# Dermal interstitial fluid compared with capillary plasma in healthy humans

Dermal interstitial fluid was drawn from the forearm with a pressure-driven microneedle device and centrifuged, keeping the supernatant to limit red-cell contamination. Plasma came from finger-prick blood taken from the same volunteers. Interstitial fluid is a filtrate of plasma that also collects proteins released by local skin cells.

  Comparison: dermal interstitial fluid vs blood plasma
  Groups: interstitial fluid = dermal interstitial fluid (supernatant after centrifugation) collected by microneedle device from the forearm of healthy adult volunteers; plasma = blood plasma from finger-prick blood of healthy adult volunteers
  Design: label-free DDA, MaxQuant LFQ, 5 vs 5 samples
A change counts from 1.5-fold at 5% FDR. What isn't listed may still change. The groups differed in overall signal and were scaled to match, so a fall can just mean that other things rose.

Of 385 proteins compared, 38 were higher and 28 lower in “interstitial fluid” than in “plasma”.

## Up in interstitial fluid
symbol	protein_id	name	fold_change
LGALS7	P47929	Galectin-7	77×
CFD	P00746	Complement factor D	51×
FLG	P20930	Filaggrin	48×
CLEC3B	P05452	Tetranectin	29×
GSTP1	P09211	Glutathione S-transferase P	27×
SFN	P31947	14-3-3 protein sigma	25×
PEBP1	P30086	Phosphatidylethanolamine-binding protein 1	25×
TPI1	P60174	Triosephosphate isomerase	23×
PKM	P14618	Pyruvate kinase PKM	16×
ENO1	P06733	Alpha-enolase	15×
LDHA	P00338	L-lactate dehydrogenase A chain	13×
LCP1	P13796	Plastin-2	10×
GDI2	P50395	Rab GDP dissociation inhibitor beta	10×
HSPA1B/HSPA1A	P0DMV9	Heat shock 70 kDa protein 1B	7.9×
PGK1	P00558	Phosphoglycerate kinase 1	7.8×
RNH1	P13489	Ribonuclease inhibitor	7.6×
IGHV3-7/IGHV3-48/IGHV3-11/…	P01780	Immunoglobulin heavy variable 3-7	6.6×
GSN	P06396	Gelsolin	6.2×
RAN	P62826	GTP-binding nuclear protein Ran	6×
LGALS1	P09382	Galectin-1	6×
CLIC1	O00299	Chloride intracellular channel protein 1	5.7×
MSN	P26038	Moesin	5.6×
UBA1	P22314	Ubiquitin-like modifier-activating enzyme 1	5.5×
YWHAZ	P63104	14-3-3 protein zeta/delta	5.3×
CFL1	P23528	Cofilin-1	5×
PPIA	P62937	Peptidyl-prolyl cis-trans isomerase A	4.7×
PFN1	P07737	Profilin-1	4.6×
MDH1	P40925	Malate dehydrogenase, cytoplasmic	4.6×
ACTN4	O43707	Alpha-actinin-4	4.6×
CALM3/CALM2/CALM1	P0DP25	Calmodulin-3	4.1×
TKT	P29401	Transketolase	3.8×
PRDX1	Q06830	Peroxiredoxin-1	3.7×
F13A1	P00488	Coagulation factor XIII A chain	3.3×
PGAM1	P18669	Phosphoglycerate mutase 1	3.3×
SERPINA6	P08185	Corticosteroid-binding globulin	3.2×
GAPDH	P04406	Glyceraldehyde-3-phosphate dehydrogenase	3.1×
LUM	P51884	Lumican	3.1×
ORM2	P19652	Alpha-1-acid glycoprotein 2	2×

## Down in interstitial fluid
gene_name	protein_id	protein_name	fold_change
FGA	P02671	Fibrinogen alpha chain	160×
FGB	P02675	Fibrinogen beta chain	150×
IGLC3	P0DOY3	Immunoglobulin lambda constant 3	47×
FGG	P02679	Fibrinogen gamma chain	44×
VWF	P04275	von Willebrand factor	42×
PF4	P02776	Platelet factor 4	21×
APOC1	P02654	Apolipoprotein C-I	13×
PPBP	P02775	Platelet basic protein	9.5×
APOC3	P02656	Apolipoprotein C-III	5.3×
CFP	P27918	Properdin	5.3×
IGLV3-10	A0A075B6K4	Immunoglobulin lambda variable 3-10	4.9×
TTR	P02766	Transthyretin	4.4×
APOC2	P02655	Apolipoprotein C-II	4.2×
C1RL	Q9NZP8	Complement C1r subcomponent-like protein	4.2×
HP	P00738	Haptoglobin	4.1×
APCS	P02743	Serum amyloid P-component	4×
APOE	P02649	Apolipoprotein E	3.7×
JCHAIN	P01591	Immunoglobulin J chain	3.2×
H2BC13/H2BC14/H2BC15/…	Q99880	Histone H2B type 1-L	3.2×
IGLC2	P0DOY2	Immunoglobulin lambda constant 2	2.9×
C4BPB	P20851	C4b-binding protein beta chain	2.8×
IGLL5/IGLC1	P0DOX8	Immunoglobulin lambda-1 light chain	2.7×
APOM	O95445	Apolipoprotein M	2.6×
IGHA1	P01876	Immunoglobulin heavy constant alpha 1	2.5×
APOL1	O14791	Apolipoprotein L1	2.5×
APOB	P04114	Apolipoprotein B-100	2.5×
APOA1	P02647	Apolipoprotein A-I	2.1×
IGHM	P01871	Immunoglobulin heavy constant mu	2.1×

Proteins higher in interstitial fluid include epidermal markers (galectin-7, filaggrin, 14-3-3 sigma) and glycolytic enzymes, likely coming from skin cells at the puncture sites. Fibrinogen chains, von Willebrand factor and the platelet proteins PF4 and PPBP are far higher in plasma, reflecting clotting factors and platelets in blood. Several apolipoproteins are also lower in interstitial fluid, as expected if large lipoproteins cross capillary walls poorly.